**Outer membrane ferric siderophore receptor (PP_3155) in Pseudomonas putida [Q88I46]**

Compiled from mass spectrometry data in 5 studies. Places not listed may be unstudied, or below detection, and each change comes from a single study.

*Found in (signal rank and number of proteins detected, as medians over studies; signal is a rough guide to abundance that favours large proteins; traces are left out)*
• cultured cells [#1200 of 1900 (4 studies, 1100 to 1500)]

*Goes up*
• cells of engineered Pseudomonas putida KT2440 strains | evolved strain LSM1 vs parental strain JE3692, both in glucose minimal medium | 9.7x (n=4)
• cells of engineered Pseudomonas putida KT2440 strains | evolved strain LSM1 vs parental strain JE3692, both in high sugar mixture medium | 7.9x (n=4)
• Pseudomonas putida KT2440 CRISPRi strains engineered for isoprenol production | CRISPRi PP_0812+PP_0813+PP_0814 vs control strain | 2.7x (n=3)

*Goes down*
• Pseudomonas putida KT2440 strain HGL0640 cultured in M9 glucose medium | isoprenol vs no isoprenol | 7.9x (n=3)
• Pseudomonas putida KT2440 CRISPRi strains engineered for isoprenol production | CRISPRi PP_0368+PP_0812+PP_0813+PP_0815 vs control strain | quantified only in control (n=3)
• Pseudomonas putida KT2440 CRISPRi strains engineered for isoprenol production | CRISPRi PP_0751+PP_4191 vs control strain | quantified only in control (n=3)
• Pseudomonas putida KT2440 CRISPRi strains engineered for isoprenol production | CRISPRi PP_0751+PP_4192 vs control strain | 3.2x (n=3)
• Pseudomonas putida KT2440 CRISPRi strains engineered for isoprenol production | CRISPRi PP_0814+PP_0815+PP_1506 vs control strain | 2.3x (n=3)
• Pseudomonas putida KT2440 cells | 50 uM PQQ vs DMSO, start-phase culture | 1.8x (n=4)

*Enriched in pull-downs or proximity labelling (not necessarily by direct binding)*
• Pseudomonas putida KT2440 cells labeled in situ and enriched on streptavidin | PQQ2 probe vs native PQQ | 2.4x (n=4)